Title: PF3D7_1351700 – Inner membrane complex protein 1f, putative in Plasmodium falciparum

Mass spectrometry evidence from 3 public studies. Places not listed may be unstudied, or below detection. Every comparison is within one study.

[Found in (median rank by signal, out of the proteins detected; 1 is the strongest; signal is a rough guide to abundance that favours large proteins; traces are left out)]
gametocytes — no. 1300 of 4300 (1 study)
cultured cells — no. 2500 of 3800 (2 studies, 2300 to 2700)

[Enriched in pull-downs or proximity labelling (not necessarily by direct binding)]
streptavidin pull-downs from Plasmodium falciparum PfPhIL1-BirA-GFP blood-stage parasites vs streptavidin pull-downs from Plasmodium falciparum 3D7 blood-stage parasites | PhIL1-BirA-GFP with biotin vs wild-type 3D7 with biotin | 6-fold (n=2)
streptavidin pull-downs from Plasmodium falciparum PfPhIL1-BirA-GFP blood-stage parasites, biotinylated peptide eluate vs streptavidin pull-downs from Plasmodium falciparum 3D7 blood-stage parasites, biotinylated peptide eluate | PhIL1-BirA-GFP with biotin vs wild-type 3D7 with biotin | 3.1-fold (n=2)